si:dkey-34l15.1 Rhodanese domain-containing protein, Danio rerio

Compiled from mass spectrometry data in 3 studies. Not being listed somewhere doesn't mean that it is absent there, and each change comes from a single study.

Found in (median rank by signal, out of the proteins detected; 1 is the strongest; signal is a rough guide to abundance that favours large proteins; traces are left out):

* larva: no. 2300 of 6000 (1 study)
* larval trunk: no. 2600 of 6800 (1 study)
* embryo: no. 5100 of 7700 (1 study)